# Danio rerio Histone H2A (zgc:56685)

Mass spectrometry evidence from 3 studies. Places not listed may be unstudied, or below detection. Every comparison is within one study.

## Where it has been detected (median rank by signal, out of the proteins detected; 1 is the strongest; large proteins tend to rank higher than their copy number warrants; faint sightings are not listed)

  embryo | #1000 of 2700 (2 studies, 13 to 2000)

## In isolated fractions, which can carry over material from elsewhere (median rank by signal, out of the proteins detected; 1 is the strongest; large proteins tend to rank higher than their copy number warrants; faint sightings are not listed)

  lens, cortex | #77 of 1600 (1 study)
  lens, nucleus | #78 of 1500 (1 study)